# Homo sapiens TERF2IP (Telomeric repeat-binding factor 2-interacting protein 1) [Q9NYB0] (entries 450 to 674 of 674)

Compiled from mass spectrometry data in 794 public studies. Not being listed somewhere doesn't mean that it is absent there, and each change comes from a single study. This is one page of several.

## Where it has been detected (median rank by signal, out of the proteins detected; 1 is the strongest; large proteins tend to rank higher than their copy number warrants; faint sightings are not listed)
• Calu-3 cells (Homo sapiens with Severe acute respiratory syndrome coronavirus 2) | rank 4200 of 7400 (3 studies, 3700 to 4300)
• NCI-H292 cells | rank 3700 of 6000 (1 study)
• OV231 cells | rank 4100 of 7200 (1 study)
• astrocytes (Homo sapiens with Severe acute respiratory syndrome coronavirus 2) | rank 3600 of 5600 (1 study)
• urothelial cells | rank 4200 of 7500 (1 study)
• cholangiocytes | rank 4200 of 7500 (1 study)
• aortic endothelial cells | rank 4500 of 8600 (1 study)
• Caco-2 cells | rank 3800 of 6000 (4 studies, 2500 to 4500)
• pericytes | rank 4000 of 6500 (1 study)
• valve interstitial cells | rank 4300 of 7600 (1 study)
• urothelial cells (Homo sapiens with BK polyomavirus) | rank 4300 of 7500 (1 study)
• cancer-associated fibroblasts | rank 4100 of 6700 (2 studies, 3900 to 4200)
• kidney tubulointerstitium | rank 4100 of 6800 (1 study)
• A549-ACE2 cells (Homo sapiens with Severe acute respiratory syndrome-related coronavirus) | rank 3800 of 5700 (1 study)
• KM12C cells | rank 4100 of 6800 (1 study)
• astrocytes | rank 3700 of 5600 (1 study)
• skin | rank 3700 of 5300 (2 studies, 3500 to 3800)
• iPSC-derived cardiomyocytes | rank 4100 of 6500 (3 studies, 3800 to 4500)
• colorectal tumor | rank 5100 of 10000 (1 study)
• tumor pericytes | rank 3800 of 5600 (1 study)
• monocyte-derived macrophages | rank 3900 of 5800 (3 studies, 2800 to 3900)
• cardiac endothelial cells | rank 4700 of 8400 (1 study)
• glioblastoma cells | rank 4300 of 7200 (3 studies, 2700 to 4500)
• jejunal enteroids | rank 4200 of 6700 (1 study)
• iPSC-derived macrophages | rank 4900 of 9100 (1 study)
• PEO1 cells | rank 4100 of 6300 (1 study)
• renal proximal tubular epithelial cells | rank 4500 of 7500 (1 study)
• kidney endothelial cells | rank 4800 of 8500 (1 study)
• brain endothelial cells | rank 4800 of 8500 (1 study)
• retinal pigment epithelium | rank 4400 of 7100 (1 study)
• renal proximal tubular epithelial cells (Homo sapiens with BK polyomavirus) | rank 4600 of 7500 (1 study)
• BT-549 cells | rank 4400 of 7000 (3 studies, 1800 to 4600)
• iPSC-derived retinal pigment epithelium | rank 4600 of 7600 (1 study)
• ovarian clear cell carcinoma cells | rank 4200 of 6100 (1 study)
• lung endothelial cells | rank 4900 of 8500 (1 study)
• liver endothelial cells | rank 4900 of 8400 (1 study)
• liver metastasis | rank 4500 of 7000 (1 study)
• kidney tubular epithelial cells | rank 5200 of 9200 (1 study)
• HFFF2 cells (Homo sapiens with Human betaherpesvirus 5) | rank 4500 of 6800 (1 study)
• QBI-293 cells | rank 4600 of 7000 (1 study)
• liver sinusoidal endothelial cells | rank 4500 of 6800 (1 study)
• enteroids | rank 4400 of 6300 (1 study)
• blood outgrowth endothelial cells | rank 5100 of 8300 (1 study)
• synovial membrane | rank 4600 of 7000 (1 study)
• NCI-H660 cells | rank 5500 of 9500 (1 study)
• prostate cancer organoids | rank 4900 of 7100 (1 study)
• head and neck squamous cell carcinoma tumor | rank 5600 of 9200 (1 study)
• IMR-90 cells | rank 5200 of 7500 (1 study)

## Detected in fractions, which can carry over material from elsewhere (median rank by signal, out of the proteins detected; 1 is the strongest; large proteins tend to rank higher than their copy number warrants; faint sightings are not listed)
• A549 cells, late endosomes (Homo sapiens with Influenza A virus) | rank 260 of 7200 (1 study)
• SU-DHL-5 cells, chromatin | rank 370 of 3400 (1 study)
• A549 cells, early endosomes (Homo sapiens with Influenza A virus) | rank 620 of 7400 (1 study)
• REH cells, nucleus | rank 330 of 1400 (1 study)
• HEK293 cells, polysome fractions 11-20 | rank 470 of 2300 (1 study)
• HEK293 cells, nucleoplasm | rank 780 of 4000 (1 study)
• HCT116 cells, nucleus | rank 640 of 2700 (1 study)
• MDS-L cells, nucleus | rank 650 of 2400 (1 study)
• HEK293 cells, Sarkosyl-soluble fraction | rank 920 of 3300 (1 study)
• retina, lysis buffer extract | rank 1100 of 4400 (1 study)
• BEAS-2B cells, nucleus | rank 1000 of 3600 (1 study)
• LS1034 cells, culture medium | rank 1300 of 5700 (1 study)
• Huh7 cells, nucleus | rank 1200 of 4200 (1 study)
• HEK293 cells, chromatin | rank 1300 of 4500 (1 study)
• angular gyrus, sarkosyl-insoluble fraction | rank 2200 of 7500 (1 study)

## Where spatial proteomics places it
• nucleus | NCI-H1568 cells, NCI-H1975 cells, NCI-H2009 cells, NCI-H727 cells, Flp-In 293 cells, U2OS cells, HEK293 cells, iNeurons
• nucleosol | HCC827 cells, MCF7 cells, NCI-H322 cells

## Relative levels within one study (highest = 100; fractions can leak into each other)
• haematopoietic and lymphoid cancer cell lines 100, endometrium cancer cell lines 74, autonomic ganglia cancer cell lines 68, urinary tract cancer cells 61, down to thyroid cancer cells 31
• LCC2 cells 100, MCF7 cells 98, HCC1954 cells 76, HCC70 cells 70, down to SK-BR-3 cells 46
• MCF7 cells 100, HCC38 cells 94, BT-20 cells 85, T47D cells 85, down to HCC1143 cells 53
• cortical neurons 100, neural progenitor cells 41, induced pluripotent stem cells 18
• Kupffer cells 100, liver sinusoidal endothelial cells 32, hepatic stellate cells 18, hepatocytes 11
• RKO cells 100, HT-29 cells 23, induced pluripotent stem cells 23
• RS4;11 cells 100, NB4 cells 92, KG-1a cells 90, HEL92.1.7 cells 84, down to MM6 cells 28
• A375 cells 100, SK-MEL-1 cells 68, RPMI-7951 cells 56, SH-4 cells 41, down to G-361 cells 36
• COG-LL-394h cells 100, COG-LL-319h cells 75, Jurkat cells 73, MN-60 cells 71, down to ALL-PO cells 42
• KYSE-270 cells 100, SU.86.86 cells 95, TT cells 95, COR-L24 cells 48
• Jurkat cells 100, HEK293T cells 49, SK-N-AS cells 45, CAL-33 cells 23
• HCT116 cells 100, HEK293T cells 87, U2OS cells 52, RPE1 cells 36
• Huh7 cells 100, HepG2 cells 52, HuH-1 cells 48, PH5CH hepatocytes 45, down to PLC/PRF/5 cells 23
• Jurkat cells 100, SK-MEL-147 cells 74, K562 cells 62, LPS141 cells 57, down to BLM cells 26
• AsPC-1 cells 100, HPAC cells 94, MIA PaCa-2 cells 87, SW1990 cells 69, down to Panc 10.05 cells 35
• Huh7 cells 100, HepG2 cells 52, PH5CM-LTb1 cells 51, PH5CH-LTm cells 50, down to PLC/PRF/5 cells 22
• bone marrow reticulocytes 100, reticulocytes 44
• fractions of neural stem cells: nucleus 100, whole 56, cytosol 30
• fractions of HEK293T cells: whole 100, microsomes 66, REEP5-positive ER membrane vesicles 51

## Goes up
• human 22Rv1 prostate cancer cells vs human RWPE-1 benign prostate epithelial cells; 22Rv1 prostate cancer cells vs benign RWPE-1 cells, both in MEM: 1.6x (n=3)
• human A1847 ovarian cancer cells; dBET6-resistant vs parental: 1.6x (n=4)
• human A549 cells; NS1 G184R vs NS1 G184 virus (S103/I106 background): 1.6x (n=6)
• human A549 cells; NS1 G184R vs NS1 G184 virus (F103/M106 background): 3.5x (n=6)
• human A549 cells; NS1 G184R vs NS1 G184 virus (dsRNA-binding mutant, F103/M106 background): 4.1x (n=6)
• human bone marrow reticulocytes vs human circulating reticulocytes isolated from peripheral blood; bone marrow (immature) reticulocytes vs circulating reticulocytes: 2.2x (n=4)
• primary normal human bronchial epithelial cells (NHBE) grown in culture; SARS-CoV-2 infection vs mock, both vehicle-treated: 1.8x (n=6)
• human cerebral organoids derived from stem cells; day 25 vs day 0 of differentiation: 1.6x (n=4)
• human cerebral organoids derived from stem cells; day 43 vs day 0 of differentiation: 2.1x (n=4)
• human cerebral organoids derived from stem cells; day 70 vs day 0 of differentiation: 2.1x (n=4)
• human cerebral organoids derived from stem cells; day 120 vs day 0 of differentiation: 2.1x (n=4)
• cortical neurons differentiated from human induced pluripotent stem cells vs neural progenitor cells differentiated from human induced pluripotent stem cells; neurons vs neural progenitor cells: 2.4x (n=6)
• 10-week cortical organoids differentiated from human induced pluripotent stem cells vs human induced pluripotent stem cells (UCLiOO017-A-1 line); cortical organoids (IDMA medium) vs undifferentiated iPSCs: 2.9x (n=3)
• human neural stem cells differentiated in culture for 14 days vs human neural stem cells in culture; 14 days of differentiation (PBS) vs undifferentiated: 1.7x (n=3)
• embryoid bodies differentiated from human H9 embryonic stem cells vs human H9 embryonic stem cells; embryoid body differentiation vs undifferentiated stem cells: 1.4x (n=3)
• FACS-sorted erythroid cells from in vitro differentiation of human CD34+ hematopoietic stem and progenitor cells; polychromatophilic stage vs late basophilic stage: 1.5x (n=4)
• FACS-sorted erythroid cells from in vitro differentiation of human CD34+ hematopoietic stem and progenitor cells; orthochromatic stage vs polychromatophilic stage: 2.2x (n=4)
• microdissected parenchymal regions of pancreas from pancreatic ductal adenocarcinoma patients; neoplastic parenchyma vs histologically healthy acinar parenchyma: 2.6x (n=9)
• human foreskin fibroblast line hFF; SBDS siRNA vs AllStars control siRNA, 2 days: 1.3x (n=3)
• human HFF-1 foreskin fibroblasts; HCMV infection (72 h) vs mock, in wild-type cells: 1.6x (n=4)
• human HFFF-TERT telomerase-immortalised foreskin fibroblasts; MVA infection with cytosine arabinoside (18 h) vs mock-infected: 1.6x (n=2)
• human HT-29 colorectal adenocarcinoma cells; 25 µM mitragynine (24 h) vs DMSO vehicle: 1.6x (n=5)
• human IMR90 lung fibroblasts; 8 uM Bortezomib (4 h) vs untreated, senescent cells: 1.7x (n=4)
• human hiPSC-derived Ngn2-induced neurons vs human hiPSCs; Ngn2-induced neurons (18 days) vs hiPSCs: 2.6x (n=2)
• H9 human embryonic stem cells differentiating into induced neurons by NGN2 induction; day 4 vs day 0 of neuronal differentiation: 1.7x (n=2)
• H9 human embryonic stem cells differentiating into induced neurons by NGN2 induction; day 6 vs day 0 of neuronal differentiation: 2.1x (n=2)
• H9 human embryonic stem cells differentiating into induced neurons by NGN2 induction; day 8 vs day 0 of neuronal differentiation: 2.7x (n=2)
• H9 human embryonic stem cells differentiating into induced neurons by NGN2 induction; day 10 vs day 0 of neuronal differentiation: 3.2x (n=2)
• H9 human embryonic stem cells differentiating into induced neurons by NGN2 induction; day 12 vs day 0 of neuronal differentiation: 3x (n=2)
• human iPSC-derived NGN2-induced glial-free excitatory neurons (igNeurons) differentiated from iPSCs; 9 days of differentiation vs undifferentiated iPSCs: 4.4x (n=3)
• human iPSC-derived NGN2-induced glial-free excitatory neurons (igNeurons) differentiated from iPSCs; day 40 neurons vs undifferentiated iPSCs: 2.3x (n=3)
• human iPSC-derived cells carrying doxycycline-inducible NGN2, cultured feeder-free; day 7 of neuronal induction vs undifferentiated iPSCs: 3.6x (n=3)
• human iPSC-derived cells carrying doxycycline-inducible NGN2, cultured feeder-free; day 14 of neuronal induction vs undifferentiated iPSCs: 2.7x (n=3)
• human induced pluripotent stem cells differentiated into keratinocytes in culture; passage 0 vs day 17 of differentiation: 1.7x (n=5)
• human KOLF2.1J iPSCs differentiated into neurons in culture; day 3 of neuronal differentiation vs undifferentiated iPSCs: 2.9x (n=5)
• human KOLF2.1J iPSCs differentiated into neurons in culture; day 7 of neuronal differentiation vs undifferentiated iPSCs: 4.5x (n=5)
• human KOLF2.1J iPSCs differentiated into neurons in culture; day 10 of neuronal differentiation vs undifferentiated iPSCs: 5.6x (n=5)
• human KOLF2.1J iPSCs differentiated into neurons in culture; day 14 of neuronal differentiation vs undifferentiated iPSCs: 5x (n=5); this study has 2 more such comparisons
• human NGN3-inducible iPSC-derived neurons (NGN3m line) differentiated in culture; day 1 vs day 0 of doxycycline-induced NGN3 differentiation: 2.3x (n=3)
• human NGN3-inducible iPSC-derived neurons (NGN3m line) differentiated in culture; day 3 vs day 0 of doxycycline-induced NGN3 differentiation: 7x (n=3)
• human NGN3-inducible iPSC-derived neurons (NGN3m line) differentiated in culture; day 5 vs day 0 of doxycycline-induced NGN3 differentiation: 5.1x (n=3)
• human Ff-I01 iPSCs differentiated into hepatocyte-like cells in 2D culture; day 7 of differentiation vs day 0 iPSCs: 1.5x (n=3)
• human K029A melanoma cells; chronic BRAF-inhibitor resistant vs parental, both DMSO-treated: 2.2x (n=3)
• human K562 cells with SNORD127 gene inactivated; PMA vs untreated, in SNORD127-inactivated cells: 1.7x (n=3)
• human LUHMES cells differentiated towards neurons in culture; day 15 of differentiation vs day 0, wild type: 1.9x (n=3)
• human MCF-7 breast cancer cells; FGF2 (24 h) vs control: 1.6x (n=3)
• human primary myoblasts from quadriceps muscle; Zika virus Pf13 (48 h) vs mock-infected: quantified only in Pf13 48 h (n=3)
• neural progenitor cells differentiated from human induced pluripotent stem cells vs human induced pluripotent stem cells; neural progenitor cells vs pluripotent stem cells: 2.2x (n=6)
• human PaTu-8902 pancreatic cancer cells; 5 uM brequinar (7 days) vs DMSO: 1.5x (n=3)
• formalin-fixed paraffin-embedded soft tissue sarcoma tumours from patients; leiomyosarcoma vs undifferentiated pleomorphic sarcoma: 1.6x (n=10)
• human pluripotent stem cells differentiating into cerebral organoids; 8 days vs 0 min of differentiation: 1.5x (n=4)
• human SUM159 breast cancer cells; MZ1-resistant vs parental: 1.7x (n=4)
• human SW620 colorectal cancer cells; oxaliplatin vs untreated, both with OGT knockdown: 2.2x (n=3)
• human SW620 colorectal adenocarcinoma cells vs human SW480 colorectal adenocarcinoma cells; SW620 vs SW480 cells: 1.7x (n=3)
• human CAPN2-knockout THP-1 cells; PMA (24 h) vs untreated, in CAPN2 knockout cells: 2.8x (n=4)
• culture supernatant of human THP-1 cells; TNF plus cycloheximide (24 h) vs before treatment: 1.9x (n=4)
• chromatin fraction of human U2OS cells; H2O2 (60 min) vs untreated: 1.6x (n=4)

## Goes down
• primary B cells isolated from human peripheral blood and cultured; EBV infection (4 days) vs uninfected: 1.5x (n=3)
• primary B cells isolated from human peripheral blood and cultured; EBV infection (7 days) vs uninfected: 1.4x (n=3)
• primary B cells isolated from human peripheral blood and cultured; EBV infection (14 days) vs uninfected: 1.6x (n=3)
• primary B cells isolated from human peripheral blood and cultured; EBV infection (28 days) vs uninfected: 1.6x (n=3)
• human BxPC-3 pancreatic ductal adenocarcinoma cells; RS-35d (20 µM, 24 h) vs DMSO vehicle: 5x (n=3)
• primary human coronary artery endothelial cells cultured for 7 days; 1% O2 vs 20% O2 for 7 days: quantified only in 20% O2 (n=5)
• human GSC456 glioblastoma stem cells; YRDC knockdown vs control knockdown, both in high threonine medium: 1.4x (n=4)
• human HEK293 cells; ATP5F1B knockout vs wild type: 1.8x (n=3)
• human HEK293T cells; POMGNT1 knockout vs wild type: 2.5x (n=5)
• human HepG2 cells; simvastatin (25 µM, 48 h) vs vehicle control: quantified only in control (n=3, technical repeats)
• human HL-60 acute myeloid leukemia cells; venetoclax-azacitidine resistant subline vs parental: 1.8x (n=4)
• NP-40-insoluble fraction of human IMR90 lung fibroblasts; replicative senescent vs proliferative: 1.6x (n=4)
• NP-40-insoluble fraction of human IMR90 lung fibroblasts; replicative senescent vs proliferative, both ATP-supplemented: 1.6x (n=4)
• day-12 induced neurons derived from human H9 embryonic stem cells; ATG12 knockout vs wild type: 1.3x (n=3)
• human Ff-I01 iPSCs differentiated into hepatocyte-like cells in 2D culture; day 13 of differentiation vs day 0 iPSCs: 1.5x (n=3)
• human Ff-I01 iPSCs differentiated into hepatocyte-like cells in 2D culture; day 17 of differentiation vs day 0 iPSCs: 1.7x (n=2)
• human Ff-I01 iPSCs differentiated into hepatocyte-like cells in 2D culture; day 21 of differentiation vs day 0 iPSCs: 2.6x (n=3)
• human jejunal enteroids derived from adult stem cells; apical-out suspension culture vs Matrigel culture, both in differentiation medium for 6 days: 3x (n=4)
• human MDA-MB-231 breast cancer cells; palbociclib (7 days) vs DMSO, in serum-containing medium: 2.2x (n=2)
• human MDA-MB-231 breast cancer cells; palbociclib (7 days) vs DMSO, serum-free medium for the last 24 h: 1.9x (n=3)
• primary human myotubes differentiated in culture from skeletal muscle myoblasts in serum-free medium; day 10 vs day 1 of differentiation, without IGF1: 1.9x (n=4)
• human OE33 oesophageal adenocarcinoma cells; radioresistant OE33R vs parental radiosensitive OE33P: 2x (n=4)
• pancreatic cells differentiated in vitro from human embryonic stem cell line HUES8; day 59 duct-like organoids vs day 13 pancreatic progenitors: 1.4x (n=3)
• human PC3 prostate cancer cells vs human RWPE-1 benign prostate epithelial cells; PC3 prostate cancer cells vs benign RWPE-1 cells, both in MEM: 1.5x (n=3)
• human ReNcell neural stem cells differentiated into neurons; day 18 vs day 0 of neuronal induction, 3D culture: 1.5x (n=2)
• human RPE1 cells arrested in G1 with palbociclib; enlarged cells vs contact-inhibited cells, both in palbociclib for 6 days: 1.3x (n=3)
• human SH-SY5Y neuroblastoma cells; FT671 vs DMSO, undifferentiated: 1.7x (n=3)

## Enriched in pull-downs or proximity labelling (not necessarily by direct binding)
• RIME pull-downs from human 42D enzalutamide-resistant prostate cancer cells; ARNTL pull-down vs IgG, enzalutamide-resistant 42D cells: quantified only in ARNTL 42D (n=4)
• anti-FLAG pull-downs from human BT-12 atypical teratoid rhabdoid tumor cells; 3xFLAG-AMBRA1 pull-down vs 3xFLAG alone: 5.3x (n=5)
• anti-FLAG pull-downs from human CHLA-06 atypical teratoid rhabdoid tumor cells; 3xFLAG-AMBRA1 pull-down vs 3xFLAG alone: quantified only in CHLA06 AMBRA1 (n=5)
• anti-FLAG pull-downs from human CHLA-06 atypical teratoid rhabdoid tumor cells; 3xFLAG-AMBRA1 pull-down vs 3xFLAG alone, both with pevonedistat: quantified only in CHLA06 AMBRA1 inhibitor (n=5)
• streptavidin pull-downs from human HEK293 cells; EHMT2-BirA*Flag pull-down vs BirA*Flag alone: 6.1x (n=3)
• RNA-binding protein pull-downs from human Jurkat T cells co-incubated with EVs from RBE cells; EV RNA-tagged pull-down vs control, 5 h co-incubation: quantified only in EV RNA 5 h (n=3)
• tandem affinity pull-downs from nuclear extracts of human REH B-cell leukemia cells after 12 h doxycycline induction; DUX4-del50 pull-down vs empty vector pull-down: quantified only in DUX4-del50 (n=3)
• immunoprecipitates from human U2OS cells; anti-SUMO2/3 IP vs control IgG IP, in wild-type cells: quantified only in WT SUMO2/3 IP (n=3)
• immunoprecipitates from human U2OS cells; anti-SUMO2/3 IP vs control IgG IP, in SENP3 knockout cells: quantified only in KO SUMO2/3 IP (n=3)

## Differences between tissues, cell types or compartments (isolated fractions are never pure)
• Homo sapiens A549 cells; late vs early endosomes, infected without amphotericin B: 2.3x higher (n=3)
• Homo sapiens CD4+ T cells; nucleus vs cytosol, resting cells: 3x higher (n=3)
• microdissected layers of human developing neocortex; cortical plate vs ventricular zone: 2.1x higher (n=4, technical repeats)
• Homo sapiens cultured cells; nucleus vs cytoplasm in mock-infected cells: 3.4x higher (n=4)
• Homo sapiens; HCT116 vs HCT15 cells, both with BSA vehicle: 1.6x higher (n=6)
• Homo sapiens HEK293F cells; nuclear fraction vs cytoplasmic fraction: 3x higher (n=4)
• human HEK293T cells expressing cleavable epitope-tagged REEP5; microsomes vs cell lysate: 1.6x lower (n=3)
• Homo sapiens; hiPS cells vs HEK293 cells, both carrying inducible KRAB-dCas9: 3.8x lower (n=3)
• Homo sapiens; KURAMOCHI vs NIHOVCAR3 cells: 1.7x higher (n=6)
• human neural stem cells; nucleus vs whole cell input: 1.7x higher (n=4)
• human neural stem cells; nucleus vs cytosol: 3.2x higher (n=4)
• Homo sapiens; hSYN1::dTomato+ neurons vs SOX2::EGFP+ progenitors at day 40: 1.3x higher (n=3)
• Homo sapiens; hSYN1::dTomato+ neurons vs SOX2::EGFP+ progenitors at day 60: 1.4x higher (n=3)
• Homo sapiens; hSYN1::dTomato+ neurons vs SOX2::EGFP+ progenitors at day 90: 1.6x higher (n=3)
• Homo sapiens; hSYN1::dTomato+ neurons vs SOX2::EGFP+ progenitors at day 120: 1.4x higher (n=3)
• Homo sapiens; islets vs exocrine tissue, non-pregnant: 1.8x higher (n=6)
• Homo sapiens; PC3 vs 22RV1 cells, both vehicle controls in full medium: 3x lower (n=2)
• Homo sapiens; RKO cells vs iPSCs: 4.4x higher (n=3)

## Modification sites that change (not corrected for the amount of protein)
• K251 ubiquitination (GlyGly-Lys) (Q9NYB0): human A549-ACE2 cells; SARS-CoV-2 infection (24 h) vs mock: 1.8x lower (n=4)
• K251 acetylation (Q9NYB0): human HAP1 cells; MS-275 (3 µM, 6 h) vs untreated: 1.3x lower (n=3)
• S154 phosphorylation (Q9NYB0): human BE(2)-C MYCN-amplified neuroblastoma cells; DPI vs untreated: 3.2x higher (n=3)
• S154 phosphorylation (Q9NYB0): human BE(2)-C MYCN-amplified neuroblastoma cells; vincristine vs untreated: 7.8x higher (n=3)
• S154 phosphorylation (Q9NYB0): human cardiac myocytes (HCM) in culture; 10% serum (10 min) vs untreated: 37x lower (n=4)
• S154 phosphorylation (Q9NYB0): human ML-1 cells; 10% serum (10 min) vs untreated: 1.9x lower (n=4)
• S179 phosphorylation (Q9NYB0): human skin-derived mast cells cultured from skin; SCF (30 min) vs untreated: 1.7x lower (n=3)
• S179 phosphorylation (Q9NYB0): human skin-derived mast cells cultured from foreskin tissue; SCF (30 min) vs untreated: 1.7x lower (n=3)
• S203 phosphorylation (Q9NYB0): human 5637 bladder cancer cells; hypoxia and glucose deprivation vs normoxia and glucose-replete: 2.1x lower (n=3)
• S203 phosphorylation (Q9NYB0): human NCI-H358 lung cancer cells; MRTX1257 (24 h) vs DMSO: 1.3x lower (n=4)
• S203 phosphorylation (Q9NYB0): human OVCAR5 ovarian cancer cells; cisplatin for 24 h vs untreated, V5 control cells: 2x lower (n=4)
• S203 phosphorylation (Q9NYB0): human OVCAR5 ovarian cancer cells; cisplatin for 24 h vs untreated, V5-CT45 cells: 2.7x lower (n=4)
• S203 phosphorylation (Q9NYB0): human retinal pigment epithelial cells; USP7 inhibitor (4 h) vs untreated: 1.4x lower (n=2)
• S203 phosphorylation (Q9NYB0): human retinal pigment epithelial cells; okadaic acid vs untreated: 1.5x lower (n=3)
• S203 phosphorylation (Q9NYB0): human RPE-1 retinal pigment epithelial cells; DYRK1A(WT)-SFB overexpression vs parental: 1.5x lower (n=4)
• S203 phosphorylation (Q9NYB0): human RPE-1 retinal pigment epithelial cells; kinase-dead DYRK1A(K188R)-SFB vs wild-type DYRK1A-SFB overexpression: 1.4x higher (n=4)
• S203 phosphorylation (Q9NYB0): differentiated human SGBS adipocytes at day 12; 2 µM rosiglitazone vs solvent control: quantified only in rosiglitazone (n=4)
• S203 phosphorylation (Q9NYB0): differentiated human SGBS adipocytes at day 12 vs human SGBS preadipocytes; differentiated adipocytes (solvent) vs preadipocytes: quantified only in preadipocytes (n=4)
• S203 phosphorylation (Q9NYB0): human pluripotent stem cells differentiating into cerebral organoids; 8 days vs 0 min of differentiation: 1.4x higher (n=4)
• S36 phosphorylation (Q9NYB0): human NCI-H358 lung cancer cells; MRTX1257 (24 h) vs DMSO: 1.4x lower (n=4)
• S43 phosphorylation (Q9NYB0): human BT-474 cells; 10% serum (10 min) vs untreated: 2.6x higher (n=4)
• S43 phosphorylation (Q9NYB0): human cardiac myocytes (HCM) in culture; 10% serum (10 min) vs untreated: 3.6x higher (n=4)
• S43 phosphorylation (Q9NYB0): human HaCaT cells; 10% serum (10 min) vs untreated: 3.6x higher (n=4)
• S43 phosphorylation (Q9NYB0): human hepatocellular carcinoma cells, phosphopeptide-enriched; glucagon vs vehicle: quantified only in glucagon (n=4)
• S43 phosphorylation (Q9NYB0): human skin-derived mast cells cultured from skin; SCF (8 min) vs untreated: quantified only in SCF 8 min (n=3)
• S43 phosphorylation (Q9NYB0): human skin-derived mast cells cultured from skin; SCF (30 min) vs untreated: quantified only in SCF 30 min (n=3)
• S43 phosphorylation (Q9NYB0): human skin-derived mast cells cultured from foreskin tissue; SCF (8 min) vs untreated: quantified only in SCF 8 min (n=3)
• S43 phosphorylation (Q9NYB0): human skin-derived mast cells cultured from foreskin tissue; SCF (30 min) vs untreated: quantified only in SCF 30 min (n=3)
• S43 phosphorylation (Q9NYB0): human SW-480 colorectal adenocarcinoma cells; LB-100 (4 µM, 12 h) vs untreated: 4.4x higher (n=4)
• Y238 phosphorylation (Q9NYB0): human BL-2 Burkitt lymphoma cells; 30 min anti-IgM stimulation vs unstimulated, both with DMSO solvent: 2.3x higher (n=2)